Staphylococcus aureus SAOUHSC_02268 (Sucrose-6-phosphate hydrolase)

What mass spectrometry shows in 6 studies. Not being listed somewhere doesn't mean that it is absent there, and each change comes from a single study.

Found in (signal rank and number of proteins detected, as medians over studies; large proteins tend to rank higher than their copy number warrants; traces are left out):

• cultured cells [#800 of 1600 (5 studies, 560 to 1100)]

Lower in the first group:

• monensin-resistant mutant 2 vs susceptible parent strain [Staphylococcus aureus USA300 JE2 strains grown in Mueller-Hinton broth]: 1.5x (n=2)
• monensin-resistant mutant 3 vs susceptible parent strain [Staphylococcus aureus USA300 JE2 strains grown in Mueller-Hinton broth]: 1.5x (n=2)
• monensin-resistant mutant 4 vs susceptible parent strain [Staphylococcus aureus USA300 JE2 strains grown in Mueller-Hinton broth]: 1.5x (n=2)